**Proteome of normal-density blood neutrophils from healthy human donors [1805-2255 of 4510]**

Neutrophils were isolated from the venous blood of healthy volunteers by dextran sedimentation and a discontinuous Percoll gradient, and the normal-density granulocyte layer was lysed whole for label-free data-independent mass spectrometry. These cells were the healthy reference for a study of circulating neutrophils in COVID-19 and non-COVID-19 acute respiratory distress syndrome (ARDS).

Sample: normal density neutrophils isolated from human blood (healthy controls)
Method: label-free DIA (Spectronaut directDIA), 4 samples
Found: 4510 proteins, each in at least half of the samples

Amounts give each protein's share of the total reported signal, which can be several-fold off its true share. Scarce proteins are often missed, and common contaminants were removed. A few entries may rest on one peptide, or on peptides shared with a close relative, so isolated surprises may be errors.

1805. SRPK1 [Q96SB4]; 11 ppm
1806. PAFAH1B3 [Q15102]; 11 ppm
1807. HOOK3 [Q86VS8]; 11 ppm
1808. EHD4 [Q9H223]; 11 ppm
1809. ARHGAP18 [Q8N392]; 11 ppm
1810. GPX1 [P07203]; 11 ppm
1811. NRBF2 [Q96F24]; 11 ppm
1812. MAP4K4 [O95819]; 11 ppm
1813. PREB [Q9HCU5]; 11 ppm
1814. WDR44 [Q5JSH3]; 11 ppm
1815. MAVS [Q7Z434]; 11 ppm
1816. RAP1GAP2 [Q684P5]; 11 ppm
1817. CARHSP1 [Q9Y2V2]; 11 ppm
1818. HLA-H [P01893]; 11 ppm
1819. SKP1 [P63208]; 11 ppm
1820. RPS26 [P62854]; 11 ppm
1821. AGTPBP1 [Q9UPW5]; 11 ppm
1822. RANGAP1 [P46060]; 11 ppm
1823. MAT2A [P31153]; 11 ppm
1824. PDAP1 [Q13442]; 11 ppm
1825. CHTOP [Q9Y3Y2]; 11 ppm
1826. TRIP12 [Q14669]; 11 ppm
1827. CZIB [Q9NWV4]; 11 ppm
1828. TMED2 [Q15363]; 11 ppm
1829. JUP [P14923]; 11 ppm
1830. LRRC59 [Q96AG4]; 11 ppm
1831. ALDH6A1 [Q02252]; 11 ppm
1832. NPLOC4 [Q8TAT6]; 11 ppm
1833. CPSF7 [Q8N684]; 11 ppm
1834. TSC22D4 [Q9Y3Q8]; 11 ppm
1835. CUL5 [Q93034]; 11 ppm
1836. PDK3 [Q15120]; 11 ppm
1837. IGLC2/IGLC3 [P0DOY2]; 11 ppm
1838. SERPINH1 [P50454]; 11 ppm, seen in 3 of 4
1839. IAH1 [Q2TAA2]; 11 ppm
1840. MTMR3 [Q13615]; 10 ppm
1841. GIMAP4 [Q9NUV9]; 10 ppm
1842. AIP [O00170]; 10 ppm
1843. DNMBP [Q6XZF7]; 10 ppm
1844. EXOC3 [O60645]; 10 ppm
1845. ISG15 [P05161]; 10 ppm
1846. TIPRL [O75663]; 10 ppm
1847. FHIP2A [Q5W0V3]; 10 ppm
1848. DYNLL1 [P63167]; 10 ppm
1849. DCTN3 [O75935]; 10 ppm
1850. RPL31 [P62899]; 10 ppm
1851. HS1BP3 [Q53T59]; 10 ppm
1852. SAP18 [O00422]; 10 ppm
1853. TCERG1 [O14776]; 10 ppm
1854. FADD [Q13158]; 10 ppm
1855. FNTA [P49354]; 10 ppm
1856. TRAPPC4 [Q9Y296]; 10 ppm
1857. SRSF9 [Q13242]; 10 ppm
1858. ASRGL1 [Q7L266]; 10 ppm
1859. KPNA6 [O60684]; 10 ppm
1860. HBA1 [P69905]; 10 ppm
1861. IMPA2 [O14732]; 10 ppm
1862. BTF3L4 [Q96K17]; 10 ppm
1863. PPP4R1 [Q8TF05]; 10 ppm
1864. CYBRD1 [Q53TN4]; 10 ppm
1865. GBA1 [P04062]; 10 ppm
1866. PCNP [Q8WW12]; 10 ppm
1867. EIF3M [Q7L2H7]; 10 ppm
1868. RASSF5 [Q8WWW0]; 10 ppm
1869. WASH3P/WASH2P [C4AMC7]; 10 ppm
1870. RNPS1 [Q15287]; 10 ppm
1871. ATP6V1D [Q9Y5K8]; 10 ppm
1872. CSNK2B [P67870]; 10 ppm
1873. ELOC [Q15369]; 10 ppm
1874. RPS28 [P62857]; 9.9 ppm
1875. CD46 [P15529]; 9.9 ppm
1876. ACOT9 [Q9Y305]; 9.9 ppm
1877. GPR84 [Q9NQS5]; 9.9 ppm
1878. FAM98B [Q52LJ0]; 9.9 ppm
1879. SSR4 [P51571]; 9.9 ppm
1880. ANXA2 [P07355]; 9.9 ppm
1881. TXNDC5 [Q8NBS9]; 9.8 ppm
1882. CHMP6 [Q96FZ7]; 9.8 ppm
1883. LSM8 [O95777]; 9.8 ppm
1884. PDLIM2 [Q96JY6]; 9.8 ppm
1885. COQ6 [Q9Y2Z9]; 9.8 ppm
1886. RPS29 [P62273]; 9.8 ppm
1887. CDIPT [O14735]; 9.8 ppm
1888. HLA-E [P13747]; 9.8 ppm
1889. EIF4E [P06730]; 9.8 ppm
1890. PFDN2 [Q9UHV9]; 9.7 ppm
1891. RPL38 [P63173]; 9.7 ppm
1892. FUCA1 [P04066]; 9.7 ppm
1893. CLEC4D [Q8WXI8]; 9.7 ppm
1894. SLC44A1 [Q8WWI5]; 9.6 ppm
1895. ABCF1 [Q8NE71]; 9.6 ppm
1896. HDLBP [Q00341]; 9.6 ppm
1897. PRPF6 [O94906]; 9.6 ppm
1898. PIGS [Q96S52]; 9.6 ppm
1899. TSPAN14 [Q8NG11]; 9.6 ppm
1900. PHKG2 [P15735]; 9.6 ppm
1901. HMOX2 [P30519]; 9.6 ppm
1902. NCBP1 [Q09161]; 9.6 ppm
1903. TANGO2 [Q6ICL3]; 9.6 ppm
1904. DEGS1 [O15121]; 9.5 ppm
1905. ARAF [P10398]; 9.5 ppm
1906. VPS28 [Q9UK41]; 9.5 ppm
1907. NAE1 [Q13564]; 9.5 ppm
1908. USP39 [Q53GS9]; 9.5 ppm
1909. MAP4 [P27816]; 9.5 ppm
1910. TBC1D13 [Q9NVG8]; 9.5 ppm
1911. ZNF207 [O43670]; 9.5 ppm
1912. EIF3J [O75822]; 9.5 ppm
1913. GHITM [Q9H3K2]; 9.5 ppm
1914. HSPA4L [O95757]; 9.4 ppm
1915. C1QBP [Q07021]; 9.4 ppm
1916. CAMKK2 [Q96RR4]; 9.4 ppm
1917. MCTP2 [Q6DN12]; 9.4 ppm
1918. PITHD1 [Q9GZP4]; 9.4 ppm
1919. CISD2 [Q8N5K1]; 9.4 ppm
1920. SAMSN1 [Q9NSI8]; 9.4 ppm
1921. ACP3 [P15309]; 9.3 ppm
1922. LSM2 [Q9Y333]; 9.3 ppm
1923. NUP107 [P57740]; 9.3 ppm
1924. CTBP1 [Q13363]; 9.3 ppm
1925. NIT1 [Q86X76]; 9.3 ppm
1926. VPS13A [Q96RL7]; 9.3 ppm
1927. EIF1AX [P47813]; 9.3 ppm
1928. RBM12 [Q9NTZ6]; 9.3 ppm
1929. U2SURP [O15042]; 9.3 ppm
1930. VPS25 [Q9BRG1]; 9.3 ppm
1931. LYST [Q99698]; 9.3 ppm
1932. TIAL1 [Q01085]; 9.3 ppm
1933. COPZ1 [P61923]; 9.2 ppm
1934. BICD2 [Q8TD16]; 9.2 ppm
1935. HAGH [Q16775]; 9.2 ppm
1936. NUTF2 [P61970]; 9.2 ppm
1937. NACA [E9PAV3]; 9.2 ppm
1938. PRPS2 [P11908]; 9.2 ppm
1939. CDK5RAP3 [Q96JB5]; 9.2 ppm
1940. MAGT1 [Q9H0U3]; 9.2 ppm
1941. MBP [P02686]; 9.2 ppm
1942. SEC61A1 [P61619]; 9.2 ppm
1943. TFAM [Q00059]; 9.2 ppm
1944. CNOT1 [A5YKK6]; 9.2 ppm
1945. RPL34 [P49207]; 9.1 ppm
1946. TNFRSF10C [O14798]; 9.1 ppm
1947. TRAPPC3 [O43617]; 9.1 ppm
1948. MGST3 [O14880]; 9.1 ppm
1949. SNAP29 [O95721]; 9.1 ppm
1950. PTK2 [Q05397]; 9.1 ppm
1951. ELOB [Q15370]; 9.1 ppm
1952. BRI3 [O95415]; 9.1 ppm
1953. WDR82 [Q6UXN9]; 9.1 ppm
1954. MAFG [O15525]; 9.1 ppm
1955. DAGLB [Q8NCG7]; 9.1 ppm
1956. NRBP1 [Q9UHY1]; 9.1 ppm
1957. PFN3 [P60673]; 9.1 ppm
1958. MYCBP2 [O75592]; 9.1 ppm
1959. MAP2K4 [P45985]; 9.1 ppm
1960. ATP11A [P98196]; 9.1 ppm
1961. DGKZ [Q13574]; 9.1 ppm
1962. VPS8 [Q8N3P4]; 9 ppm
1963. ENPP4 [Q9Y6X5]; 9 ppm
1964. BAZ1B [Q9UIG0]; 9 ppm
1965. SLFN5 [Q08AF3]; 9 ppm
1966. GFAP [P14136]; 9 ppm
1967. ATP1B3 [P54709]; 9 ppm
1968. BANF1 [O75531]; 9 ppm
1969. TMEM67 [Q5HYA8]; 9 ppm
1970. BCLAF1 [Q9NYF8]; 9 ppm
1971. LILRA2 [Q8N149]; 9 ppm
1972. LAIR1 [Q6GTX8]; 9 ppm
1973. SHMT1 [P34896]; 9 ppm
1974. ANO6 [Q4KMQ2]; 8.9 ppm
1975. ARMT1 [Q9H993]; 8.9 ppm
1976. ABR [Q12979]; 8.9 ppm
1977. CAPN2 [P17655]; 8.9 ppm
1978. SAE1 [Q9UBE0]; 8.9 ppm
1979. VPS36 [Q86VN1]; 8.9 ppm
1980. CDS2 [O95674]; 8.9 ppm
1981. GLTP [Q9NZD2]; 8.8 ppm
1982. LPCAT1 [Q8NF37]; 8.8 ppm
1983. RPA2 [P15927]; 8.8 ppm
1984. VPS39 [Q96JC1]; 8.8 ppm
1985. AFG3L2 [Q9Y4W6]; 8.8 ppm
1986. FN3KRP [Q9HA64]; 8.8 ppm
1987. ACADS [P16219]; 8.8 ppm
1988. GPX4 [P36969]; 8.7 ppm
1989. PTTG1IP [P53801]; 8.7 ppm, seen in 3 of 4
1990. CEBPB [P17676]; 8.7 ppm
1991. LXN [Q9BS40]; 8.7 ppm
1992. RHEB [Q15382]; 8.7 ppm
1993. EIF3G [O75821]; 8.7 ppm
1994. PIN4 [Q9Y237]; 8.6 ppm
1995. CA2 [P00918]; 8.6 ppm
1996. TMT1A [Q9H8H3]; 8.6 ppm
1997. FARSA [Q9Y285]; 8.6 ppm
1998. NUDT3 [O95989]; 8.6 ppm
1999. QDPR [P09417]; 8.6 ppm
2000. RAB33A [Q14088]; 8.6 ppm
2001. OPA1 [O60313]; 8.5 ppm
2002. ARHGAP27 [Q6ZUM4]; 8.5 ppm
2003. DLAT [P10515]; 8.5 ppm
2004. RPS24 [P62847]; 8.5 ppm
2005. EXOC2 [Q96KP1]; 8.5 ppm
2006. HACD2 [Q6Y1H2]; 8.4 ppm
2007. EIF4A2 [Q14240]; 8.4 ppm
2008. TUBG1 [P23258]; 8.4 ppm
2009. PECR [Q9BY49]; 8.4 ppm
2010. TLN2 [Q9Y4G6]; 8.4 ppm
2011. ECI1 [P42126]; 8.4 ppm
2012. TMED4 [Q7Z7H5]; 8.4 ppm
2013. EEA1 [Q15075]; 8.4 ppm
2014. PDIA5 [Q14554]; 8.4 ppm
2015. SPCS1 [Q9Y6A9]; 8.3 ppm
2016. RBP7 [Q96R05]; 8.3 ppm
2017. TMX3 [Q96JJ7]; 8.3 ppm
2018. TBC1D2B [Q9UPU7]; 8.3 ppm
2019. CHORDC1 [Q9UHD1]; 8.3 ppm
2020. EMB [Q6PCB8]; 8.3 ppm
2021. AP2S1 [P53680]; 8.3 ppm
2022. IRAG2 [Q12912]; 8.3 ppm
2023. SUCLA2 [Q9P2R7]; 8.2 ppm
2024. PSEN1 [P49768]; 8.2 ppm
2025. PSMB6 [P28072]; 8.2 ppm
2026. MICU2 [Q8IYU8]; 8.2 ppm
2027. CKAP5 [Q14008]; 8.2 ppm
2028. IPCEF1 [Q8WWN9]; 8.2 ppm
2029. FKBP4 [Q02790]; 8.2 ppm
2030. PGRMC2 [O15173]; 8.2 ppm
2031. AGAP2 [Q99490]; 8.1 ppm
2032. RAE1 [P78406]; 8.1 ppm
2033. PSMD10 [O75832]; 8.1 ppm
2034. RIGI [O95786]; 8.1 ppm
2035. COLGALT1 [Q8NBJ5]; 8.1 ppm
2036. CDKN2AIP [Q9NXV6]; 8.1 ppm
2037. BNIP2 [Q12982]; 8.1 ppm
2038. LRPAP1 [P30533]; 8 ppm
2039. RPRD1B [Q9NQG5]; 8 ppm
2040. ARID3A [Q99856]; 8 ppm
2041. RPS15 [P62841]; 8 ppm
2042. IFIT2 [P09913]; 8 ppm
2043. MESD [Q14696]; 8 ppm
2044. RALGAPA2 [Q2PPJ7]; 8 ppm
2045. PAPSS1 [O43252]; 7.9 ppm
2046. SRRM1 [Q8IYB3]; 7.9 ppm
2047. COPS6 [Q7L5N1]; 7.9 ppm
2048. ARRB1 [P49407]; 7.9 ppm
2049. CBX1 [P83916]; 7.9 ppm
2050. SDHB [P21912]; 7.9 ppm
2051. MGAT1 [P26572]; 7.9 ppm
2052. SSR1 [P43307]; 7.9 ppm
2053. EBP [Q15125]; 7.9 ppm
2054. ADPRS [Q9NX46]; 7.9 ppm
2055. LZIC [Q8WZA0]; 7.9 ppm
2056. PNKP [Q96T60]; 7.9 ppm
2057. CLEC5A [Q9NY25]; 7.9 ppm
2058. RIC8A [Q9NPQ8]; 7.9 ppm
2059. NASP [P49321]; 7.8 ppm
2060. PEF1 [Q9UBV8]; 7.8 ppm
2061. PNN [Q9H307]; 7.8 ppm
2062. RIN3 [Q8TB24]; 7.8 ppm
2063. PITPNA [Q00169]; 7.8 ppm
2064. CYC1 [P08574]; 7.7 ppm
2065. RAF1 [P04049]; 7.7 ppm
2066. CIB1 [Q99828]; 7.7 ppm
2067. EXOC5 [O00471]; 7.7 ppm
2068. EXOC6 [Q8TAG9]; 7.7 ppm
2069. STK24 [Q9Y6E0]; 7.7 ppm
2070. UVRAG [Q9P2Y5]; 7.7 ppm
2071. SRSF10 [O75494]; 7.7 ppm
2072. COPS5 [Q92905]; 7.7 ppm
2073. GMPR2 [Q9P2T1]; 7.7 ppm
2074. NCLN [Q969V3]; 7.7 ppm
2075. VCPIP1 [Q96JH7]; 7.7 ppm
2076. HINT3 [Q9NQE9]; 7.6 ppm
2077. STRAP [Q9Y3F4]; 7.6 ppm
2078. ACTR10 [Q9NZ32]; 7.6 ppm
2079. N4BP1 [O75113]; 7.6 ppm
2080. P0DOX2 (Immunoglobulin alpha-2 heavy chain); 7.6 ppm
2081. GPCPD1 [Q9NPB8]; 7.6 ppm
2082. CSNK2A2 [P19784]; 7.6 ppm
2083. PBRM1 [Q86U86]; 7.6 ppm
2084. SRP72 [O76094]; 7.6 ppm
2085. ZZEF1 [O43149]; 7.5 ppm
2086. FAM114A2 [Q9NRY5]; 7.5 ppm
2087. TMEM109 [Q9BVC6]; 7.5 ppm
2088. ATP13A1 [Q9HD20]; 7.5 ppm
2089. SNX12 [Q9UMY4]; 7.5 ppm
2090. RAB37 [Q96AX2]; 7.5 ppm
2091. SMS [P52788]; 7.5 ppm
2092. ADA [P00813]; 7.5 ppm
2093. MTMR6 [Q9Y217]; 7.5 ppm
2094. ILVBL [A1L0T0]; 7.4 ppm
2095. MBOAT2 [Q6ZWT7]; 7.4 ppm
2096. NUP153 [P49790]; 7.4 ppm
2097. DDX60 [Q8IY21]; 7.4 ppm
2098. CEMIP2 [Q9UHN6]; 7.4 ppm
2099. GMDS [O60547]; 7.4 ppm
2100. LEMD2 [Q8NC56]; 7.4 ppm
2101. RTCA [O00442]; 7.4 ppm
2102. UPP1 [Q16831]; 7.4 ppm
2103. TRADD [Q15628]; 7.3 ppm
2104. IKBKB [O14920]; 7.3 ppm
2105. WASHC3 [Q9Y3C0]; 7.3 ppm
2106. PPP5C [P53041]; 7.3 ppm
2107. JAK1 [P23458]; 7.3 ppm
2108. DSTN [P60981]; 7.3 ppm
2109. FAU [P62861]; 7.3 ppm
2110. NDUFV1 [P49821]; 7.3 ppm
2111. PNMA3 [Q9UL41]; 7.3 ppm
2112. USP4 [Q13107]; 7.2 ppm
2113. SDF2L1 [Q9HCN8]; 7.2 ppm
2114. BORCS6 [Q96GS4]; 7.2 ppm
2115. CES1 [P23141]; 7.2 ppm
2116. SVIP [Q8NHG7]; 7.2 ppm
2117. PEX11B [O96011]; 7.2 ppm
2118. SAFB [Q15424]; 7.2 ppm
2119. CYB5B [O43169]; 7.2 ppm
2120. PCYOX1L [Q8NBM8]; 7.2 ppm
2121. CD53 [P19397]; 7.2 ppm
2122. DRG1 [Q9Y295]; 7.1 ppm
2123. PRPF40A [O75400]; 7.1 ppm
2124. CHMP3 [Q9Y3E7]; 7.1 ppm
2125. RMDN1 [Q96DB5]; 7.1 ppm
2126. QKI [Q96PU8]; 7.1 ppm
2127. PTPN23 [Q9H3S7]; 7.1 ppm
2128. RAB3GAP1 [Q15042]; 7.1 ppm
2129. MTMR14 [Q8NCE2]; 7 ppm
2130. STAT2 [P52630]; 7 ppm
2131. ADGRE2 [Q9UHX3]; 7 ppm
2132. NHLRC2 [Q8NBF2]; 7 ppm
2133. PPP4C [P60510]; 7 ppm
2134. ACADSB [P45954]; 7 ppm
2135. TFG [Q92734]; 6.9 ppm
2136. NUP54 [Q7Z3B4]; 6.9 ppm
2137. SEC23IP [Q9Y6Y8]; 6.9 ppm
2138. NCK1 [P16333]; 6.9 ppm
2139. NUDT4 [Q9NZJ9]; 6.9 ppm
2140. TRA2A [Q13595]; 6.9 ppm
2141. NRDC [O43847]; 6.9 ppm
2142. UBA2 [Q9UBT2]; 6.9 ppm
2143. TPM1 [P09493]; 6.9 ppm
2144. UBXN1 [Q04323]; 6.9 ppm
2145. UBASH3B [Q8TF42]; 6.9 ppm
2146. SSH3 [Q8TE77]; 6.8 ppm
2147. SLC25A40 [Q8TBP6]; 6.8 ppm
2148. IFIT3 [O14879]; 6.8 ppm
2149. CYLD [Q9NQC7]; 6.8 ppm
2150. ANTXR2 [P58335]; 6.8 ppm
2151. DFFA [O00273]; 6.8 ppm
2152. CHMP5 [Q9NZZ3]; 6.8 ppm
2153. RPL36 [Q9Y3U8]; 6.8 ppm
2154. LRRC57 [Q8N9N7]; 6.8 ppm
2155. SNAPIN [O95295]; 6.8 ppm
2156. EIF4G1 [Q04637]; 6.8 ppm
2157. SPG21 [Q9NZD8]; 6.8 ppm
2158. UCHL5 [Q9Y5K5]; 6.7 ppm
2159. A1BG [P04217]; 6.7 ppm
2160. CDC5L [Q99459]; 6.7 ppm
2161. CXCR1 [P25024]; 6.7 ppm
2162. FAF2 [Q96CS3]; 6.7 ppm
2163. NFAM1 [Q8NET5]; 6.7 ppm
2164. RBBP7 [Q16576]; 6.7 ppm
2165. SMAP [O00193]; 6.7 ppm
2166. CD58 [P19256]; 6.7 ppm
2167. DPM1 [O60762]; 6.7 ppm
2168. HECTD3 [Q5T447]; 6.7 ppm
2169. ARSA [P15289]; 6.6 ppm
2170. CRYBG1 [Q9Y4K1]; 6.6 ppm
2171. CNIH4 [Q9P003]; 6.6 ppm
2172. TM9SF3 [Q9HD45]; 6.6 ppm
2173. PDPK1 [O15530]; 6.6 ppm
2174. SMARCD2 [Q92925]; 6.6 ppm
2175. ATAD3A [Q9NVI7]; 6.6 ppm
2176. RAPGEF6 [Q8TEU7]; 6.6 ppm
2177. VTI1B [Q9UEU0]; 6.6 ppm
2178. SF3A2 [Q15428]; 6.5 ppm
2179. ACO1 [P21399]; 6.5 ppm
2180. APPL2 [Q8NEU8]; 6.5 ppm
2181. ZMPSTE24 [O75844]; 6.5 ppm
2182. SAMD9 [Q5K651]; 6.5 ppm
2183. MYD88 [Q99836]; 6.5 ppm
2184. GALC [P54803]; 6.5 ppm
2185. USP24 [Q9UPU5]; 6.5 ppm
2186. NDRG3 [Q9UGV2]; 6.5 ppm
2187. ACBD3 [Q9H3P7]; 6.5 ppm
2188. DAPK2 [Q9UIK4]; 6.5 ppm
2189. CREB1 [P16220]; 6.5 ppm
2190. AP3S1 [Q92572]; 6.4 ppm
2191. MTDH [Q86UE4]; 6.4 ppm
2192. FRYL [O94915]; 6.4 ppm
2193. NPTN [Q9Y639]; 6.4 ppm
2194. ECHDC1 [Q9NTX5]; 6.4 ppm
2195. ABHD10 [Q9NUJ1]; 6.4 ppm
2196. SEC61B [P60468]; 6.4 ppm
2197. AFG2B [Q9BVQ7]; 6.4 ppm
2198. DERL1 [Q9BUN8]; 6.4 ppm
2199. OXCT1 [P55809]; 6.4 ppm
2200. RAB9B [Q9NP90]; 6.4 ppm
2201. PFDN6 [O15212]; 6.3 ppm
2202. PSMF1 [Q92530]; 6.3 ppm
2203. INPP1 [P49441]; 6.3 ppm
2204. AGPAT2 [O15120]; 6.3 ppm
2205. HDGFL2 [Q7Z4V5]; 6.3 ppm
2206. SNW1 [Q13573]; 6.3 ppm
2207. NDUFA13 [Q9P0J0]; 6.3 ppm
2208. CDK11B [P21127]; 6.3 ppm
2209. DCUN1D1 [Q96GG9]; 6.3 ppm
2210. DDRGK1 [Q96HY6]; 6.3 ppm
2211. PBXIP1 [Q96AQ6]; 6.3 ppm
2212. BUD31 [P41223]; 6.3 ppm
2213. POLR2B [P30876]; 6.3 ppm
2214. CASP10 [Q92851]; 6.3 ppm
2215. GPD1L [Q8N335]; 6.3 ppm
2216. STX4 [Q12846]; 6.3 ppm
2217. TMED5 [Q9Y3A6]; 6.2 ppm
2218. OSBPL2 [Q9H1P3]; 6.2 ppm
2219. NECAP2 [Q9NVZ3]; 6.2 ppm
2220. PIGT [Q969N2]; 6.2 ppm
2221. RIPK1 [Q13546]; 6.2 ppm
2222. PFKM [P08237]; 6.2 ppm
2223. NUDT2 [P50583]; 6.2 ppm
2224. SLC25A10 [Q9UBX3]; 6.2 ppm
2225. IPO7 [O95373]; 6.2 ppm
2226. MAP3K2 [Q9Y2U5]; 6.2 ppm
2227. ARHGEF7 [Q14155]; 6.2 ppm
2228. ENOPH1 [Q9UHY7]; 6.2 ppm
2229. F11R [Q9Y624]; 6.2 ppm
2230. LAMTOR4 [Q0VGL1]; 6.2 ppm
2231. GLRX3 [O76003]; 6.2 ppm
2232. PBDC1 [Q9BVG4]; 6.1 ppm
2233. EIF2B1 [Q14232]; 6.1 ppm
2234. SUPT5H [O00267]; 6.1 ppm
2235. GBF1 [Q92538]; 6.1 ppm
2236. MROH1 [Q8NDA8]; 6.1 ppm
2237. ARL2 [P36404]; 6.1 ppm
2238. COMMD9 [Q9P000]; 6.1 ppm
2239. SNRPF [P62306]; 6.1 ppm
2240. IKBKG [Q9Y6K9]; 6.1 ppm
2241. ETFDH [Q16134]; 6.1 ppm
2242. ITPR2 [Q14571]; 6 ppm
2243. MYCBP [Q99417]; 6 ppm
2244. BAG6 [P46379]; 6 ppm
2245. GSTM2 [P28161]; 6 ppm
2246. CMAS [Q8NFW8]; 6 ppm
2247. TXNDC12 [O95881]; 6 ppm
2248. TLR8 [Q9NR97]; 6 ppm
2249. PURA [Q00577]; 6 ppm
2250. PDCD4 [Q53EL6]; 6 ppm
2251. MRE11 [P49959]; 6 ppm
2252. VAC14 [Q08AM6]; 6 ppm
2253. NME1 [P15531]; 6 ppm
2254. ACP2 [P11117]; 6 ppm
2255. TIMP1 [P01033]; 6 ppm